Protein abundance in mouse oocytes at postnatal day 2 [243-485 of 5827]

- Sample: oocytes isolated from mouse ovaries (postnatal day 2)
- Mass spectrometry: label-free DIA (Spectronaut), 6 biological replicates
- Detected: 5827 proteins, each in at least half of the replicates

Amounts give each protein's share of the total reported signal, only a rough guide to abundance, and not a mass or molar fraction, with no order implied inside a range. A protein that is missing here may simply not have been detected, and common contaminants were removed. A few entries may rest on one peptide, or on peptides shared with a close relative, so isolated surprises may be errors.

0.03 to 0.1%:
gene	name
Aco1	Cytoplasmic aconitate hydratase
Acot9	Acyl-coenzyme A thioesterase 9, mitochondrial
Acp1	Low molecular weight phosphotyrosine protein phosphatase
Afdn	Afadin
Afg3l1	Mitochondrial inner membrane m-AAA protease component AFG3L1
Afg3l2	Mitochondrial inner membrane m-AAA protease component AFG3L2
Aimp1	Aminoacyl tRNA synthase complex-interacting multifunctional protein 1
Ak2	Adenylate kinase 2, mitochondrial
Akr7a2	Aflatoxin B1 aldehyde reductase member 2
Aldoa	Fructose-bisphosphate aldolase A
Alg13	UDP-N-acetylglucosamine transferase subunit ALG13
Anp32a	Acidic leucine-rich nuclear phosphoprotein 32 family member A
Arcn1	Coatomer subunit delta
Arf5	ADP-ribosylation factor 5
Arglu1	Arginine and glutamate-rich protein 1
Arhgdia	Rho GDP-dissociation inhibitor 1
Atic	Bifunctional purine biosynthesis protein ATIC
Atox1	Copper transport protein ATOX1
Atp1a1	Sodium/potassium-transporting ATPase subunit alpha-1
Atp2a2	Sarcoplasmic/endoplasmic reticulum calcium ATPase 2
Atp5f1d	ATP synthase F(1) complex subunit delta, mitochondrial
Atp5mg	ATP synthase F(0) complex subunit g, mitochondrial
Bola2	BolA-like protein 2
Calu	Calumenin
Ccdc124	Coiled-coil domain-containing protein 124
Cdv3	Protein CDV3
Clta	Clathrin light chain
Cox17	Cytochrome c oxidase copper chaperone
Cox5b	Cytochrome c oxidase subunit 5B, mitochondrial
Cox6a1	Cytochrome c oxidase subunit 6A1, mitochondrial
Cpt2	Carnitine O-palmitoyltransferase 2, mitochondrial
Cs	Citrate synthase, mitochondrial
Csde1	Cold shock domain-containing protein E1
Cse1l	Exportin-2
Cstf2	Cleavage stimulation factor subunit 2
Ctps1	CTP synthase 1
Cul4b	Cullin-4B
Dab2	Disabled homolog 2
Dcaf8	DDB1- and CUL4-associated factor 8
Dcakd	Dephospho-CoA kinase domain-containing protein
Ddb1	DNA damage-binding protein 1
Ddx19a	ATP-dependent RNA helicase DDX19A
Ddx3x	ATP-dependent RNA helicase DDX3X
Dhx15	ATP-dependent RNA helicase DHX15
Dnaja3	DnaJ homolog subfamily A member 3, mitochondrial
Dnm1l	Dynamin-1-like protein
Dync1h1	Cytoplasmic dynein 1 heavy chain 1
Dync1li1	Cytoplasmic dynein 1 light intermediate chain 1
Dynlrb1	Dynein light chain roadblock-type 1
Eea1	Early endosome antigen 1
Eif2s1	Eukaryotic translation initiation factor 2 subunit 1
Eif2s2	Eukaryotic translation initiation factor 2 subunit 2
Eif2s3x	Eukaryotic translation initiation factor 2 subunit 3, X-linked
Eif3a	Eukaryotic translation initiation factor 3 subunit A
Eif3c	Eukaryotic translation initiation factor 3 subunit C
Eif3i	Eukaryotic translation initiation factor 3 subunit I
Eif4b	Eukaryotic translation initiation factor 4B
Eif4g1	Eukaryotic translation initiation factor 4 gamma 1
Eif5	Eukaryotic translation initiation factor 5
Elac2	Zinc phosphodiesterase ELAC protein 2
Eral1	GTPase Era, mitochondrial
Erh	Enhancer of rudimentary homolog
Ewsr1	RNA-binding protein EWS
Fbl	rRNA 2'-O-methyltransferase fibrillarin
Fh	Fumarate hydratase, mitochondrial
Fkbp3	Peptidyl-prolyl cis-trans isomerase FKBP3
Fkbp4	Peptidyl-prolyl cis-trans isomerase FKBP4
Fmr1	Synaptic functional regulator FMR1
G6pdx	Glucose-6-phosphate 1-dehydrogenase X
Ganab	Neutral alpha-glucosidase AB
Get3	ATPase GET3
Glg1	Golgi apparatus protein 1
Gm49804	Predicted gene, 49804
Gmps	GMP synthase [glutamine-hydrolyzing]
Gps1	COP9 signalosome complex subunit 1
Grhpr	Glyoxylate reductase/hydroxypyruvate reductase
H1-1	Histone H1.1
H2ac20/Hist2h2aa1	Histone H2A type 2-C
Hadha	Trifunctional enzyme subunit alpha, mitochondrial
Hint1	Adenosine 5'-monophosphoramidase HINT1
Hip1	Huntingtin-interacting protein 1
Hmgb1	High mobility group protein B1
Hmgb2	High mobility group protein B2
Hnrnpa2b1	Heterogeneous nuclear ribonucleoproteins A2/B1
Hsd17b10	17beta-hydroxysteroid dehydrogenase type 10/short chain L-3-hydroxyacyl-CoA dehydrogenase
Huwe1	E3 ubiquitin-protein ligase HUWE1
Hyou1	Hypoxia up-regulated protein 1
Iars1	Isoleucine--tRNA ligase, cytoplasmic
Iars2	Isoleucine--tRNA ligase, mitochondrial
Igf2bp3	Insulin-like growth factor 2 mRNA-binding protein 3
Ilf2	Interleukin enhancer-binding factor 2
Ilf3	Interleukin enhancer-binding factor 3
Ipo5	Importin-5
Iqcf3	IQ domain-containing protein F3
Iqgap1	Ras GTPase-activating-like protein IQGAP1
Ist1	IST1 homolog
Itpa	Inosine triphosphate pyrophosphatase
Kpnb1	Importin subunit beta-1
Lap3	Cytosol aminopeptidase
Lonp1	Lon protease homolog, mitochondrial
Lrpprc	Leucine-rich PPR motif-containing protein, mitochondrial
Lrrc47	Leucine-rich repeat-containing protein 47
Mapk1	Mitogen-activated protein kinase 1
Mat2a	S-adenosylmethionine synthase isoform type-2
Mecr	Enoyl-[acyl-carrier-protein] reductase, mitochondrial
Mif	Macrophage migration inhibitory factor
Mnd1	Meiotic nuclear division protein 1 homolog
Mtch2	Mitochondrial carrier homolog 2
Mtmr14	Phosphatidylinositol-3,5-bisphosphate 3-phosphatase MTMR14
Mycbp	c-Myc-binding protein
Myh9	Myosin-9
Myl12b	Myosin regulatory light chain 12B
Myl6	Myosin light polypeptide 6
Naca	Nascent polypeptide-associated complex subunit alpha, muscle-specific form
Nap1l4	Nucleosome assembly protein 1-like 4
Nasp	Nuclear autoantigenic sperm protein
Nat10	RNA cytidine acetyltransferase
Ndufb11	NADH dehydrogenase [ubiquinone] 1 beta subcomplex subunit 11, mitochondrial
Nipsnap1	Protein NipSnap homolog 1
Nlrp4c	NACHT, LRR and PYD domains-containing protein 4C
Nlrp4f	NACHT, LRR and PYD domains-containing protein 4F
Nme1	Nucleoside diphosphate kinase A
Nmt2	Glycylpeptide N-tetradecanoyltransferase 2
Ogdhl	Oxoglutarate dehydrogenase (succinyl-transferring)
Ostc	Oligosaccharyltransferase complex subunit OSTC
Otub1	Ubiquitin thioesterase OTUB1
Oxsr1	Serine/threonine-protein kinase OSR1
Pabpn1	Polyadenylate-binding protein 2
Pafah1b3	Platelet-activating factor acetylhydrolase IB subunit alpha1
Paics	Bifunctional phosphoribosylaminoimidazole carboxylase/phosphoribosylaminoimidazole succinocarboxamide synthetase
Pan2	PAN2-PAN3 deadenylation complex catalytic subunit Pan2
Paox	Peroxisomal N(1)-acetyl-spermine/spermidine oxidase
Pbdc1	Protein PBDC1
Pdcd6ip	Programmed cell death 6-interacting protein
Pdhb	Pyruvate dehydrogenase E1 component subunit beta, mitochondrial
Pdia4	Protein disulfide-isomerase A4
Pdk3	[Pyruvate dehydrogenase (acetyl-transferring)] kinase isozyme 3, mitochondrial
Pdzk1	Na(+)/H(+) exchange regulatory cofactor NHE-RF3
Pfdn1	Prefoldin subunit 1
Pgam5	Serine/threonine-protein phosphatase PGAM5, mitochondrial
Pgls	6-phosphogluconolactonase
Pgp	Glycerol-3-phosphate phosphatase
Piwil2	Piwi-like protein 2
Plaa	Phospholipase A-2-activating protein
Plcl2	Inactive phospholipase C-like protein 2
Ppp2r1a	Serine/threonine-protein phosphatase 2A 65 kDa regulatory subunit A alpha isoform
Prdx2	Peroxiredoxin-2
Prdx3	Thioredoxin-dependent peroxide reductase, mitochondrial
Prkcsh	Glucosidase 2 subunit beta
Prox1	Prospero homeobox protein 1
Psmb2	Proteasome subunit beta type-2
Psmc1	26S proteasome regulatory subunit 4
Psmc3	26S proteasome regulatory subunit 6A
Psmc5	26S proteasome regulatory subunit 8
Psmd1	26S proteasome non-ATPase regulatory subunit 1
Psmd12	26S proteasome non-ATPase regulatory subunit 12
Psmd13	26S proteasome non-ATPase regulatory subunit 13
Psmd14	26S proteasome non-ATPase regulatory subunit 14
Psmd2	26S proteasome non-ATPase regulatory subunit 2
Psmd3	26S proteasome non-ATPase regulatory subunit 3
Psmd5	26S proteasome non-ATPase regulatory subunit 5
Psmd9	26S proteasome non-ATPase regulatory subunit 9
Qars1	Glutamine--tRNA ligase
Qdpr	Dihydropteridine reductase
Rab10	Ras-related protein Rab-10
Rab21	Ras-related protein Rab-21
Raph1	Ras association (RalGDS/AF-6) and pleckstrin homology domains 1
Rars1	Arginine--tRNA ligase, cytoplasmic
Rbmx	RNA-binding motif protein, X chromosome
Rbpms2	RNA-binding protein with multiple-splicing 2
Rdx	Radixin
Rhoa	Transforming protein RhoA
Rpa1	Replication protein A 70 kDa DNA-binding subunit
Rpl10	Large ribosomal subunit protein uL16
Rpl15	Large ribosomal subunit protein eL15
Rpl19	Large ribosomal subunit protein eL19
Rpl21	Large ribosomal subunit protein eL21
Rpl23a	Large ribosomal subunit protein uL23
Rpl24	Large ribosomal subunit protein eL24
Rpl26	Large ribosomal subunit protein uL24
Rpl27	Large ribosomal subunit protein eL27
Rpl27a	Large ribosomal subunit protein uL15
Rpl29	Large ribosomal subunit protein eL29
Rpl32	Large ribosomal subunit protein eL32
Rpl37a	Large ribosomal subunit protein eL43
Rpl5	Large ribosomal subunit protein uL18
Rpl7a	Large ribosomal subunit protein eL8
Rps15	40S ribosomal protein S15
Rps17	Small ribosomal subunit protein eS17
Rps19	Small ribosomal subunit protein eS19
Rps24	Small ribosomal subunit protein eS24
Rps26	Small ribosomal subunit protein eS26
Rps27a	Ubiquitin-ribosomal protein eS31 fusion protein
Rps6	Small ribosomal subunit protein eS6
Rtcb	RNA-splicing ligase RtcB homolog
Ruvbl1	RuvB-like 1
Sae1	SUMO-activating enzyme subunit 1
Sarnp	SAP domain-containing ribonucleoprotein
Sars1	Serine--tRNA ligase, cytoplasmic
Sdhb	Succinate dehydrogenase [ubiquinone] iron-sulfur subunit, mitochondrial
Sec61a2	Protein transport protein Sec61 subunit alpha isoform 2
Sec61b	Protein transport protein Sec61 subunit beta
Set	Protein SET
Sf3b1	Splicing factor 3B subunit 1
Sh3bgrl3	SH3 domain-binding glutamic acid-rich-like protein 3
Sh3pxd2a	SH3 and PX domain-containing protein 2A
Slc25a20	Mitochondrial carnitine/acylcarnitine carrier protein
Snrpb/Snrpn	Small nuclear ribonucleoprotein-associated protein B
Srsf1	Serine/arginine-rich splicing factor 1
Srsf2	Serine/arginine-rich splicing factor 2
Srsf7	Serine/arginine-rich splicing factor 7
Ssb	Lupus La protein homolog
Stmn1	Stathmin
Stoml2	Stomatin-like protein 2, mitochondrial
Sucla2	Succinate--CoA ligase [ADP-forming] subunit beta, mitochondrial
Suclg1	Succinate--CoA ligase [ADP/GDP-forming] subunit alpha, mitochondrial
Sugp1	SURP and G-patch domain-containing protein 1
Supt4h1a/Supt4h1b	Transcription elongation factor SPT4-A
Tardbp	TAR DNA-binding protein 43
Tbcd	Tubulin-specific chaperone D
Tra2b	Transformer-2 protein homolog beta
Trim28	Transcription intermediary factor 1-beta
Triobp	TRIO and F-actin-binding protein
Tubb3	Tubulin beta-3 chain
U2af1	Splicing factor U2AF 35 kDa subunit
Uba1y	Ubiquitin-like modifier-activating enzyme 1 Y
Uba2	SUMO-activating enzyme subunit 2
Uba6	Ubiquitin-like modifier-activating enzyme 6
Ube2d3	Ubiquitin-conjugating enzyme E2 D3
Ube2m	NEDD8-conjugating enzyme Ubc12
Upf1	Regulator of nonsense transcripts 1
Uqcrfs1	Cytochrome b-c1 complex subunit Rieske, mitochondrial
Usp5	Ubiquitin carboxyl-terminal hydrolase 5
Vamp3	Vesicle-associated membrane protein 3
Vat1	Synaptic vesicle membrane protein VAT-1 homolog
Vps29	Vacuolar protein sorting-associated protein 29
Wars1	Tryptophan--tRNA ligase, cytoplasmic
Wdr1	WD repeat-containing protein 1
Wnk3	Serine/threonine-protein kinase WNK3
Xrcc5	X-ray repair cross-complementing protein 5
Ybx1	Y-box-binding protein 1
Ywhab	14-3-3 protein beta/alpha
Ywhag	14-3-3 protein gamma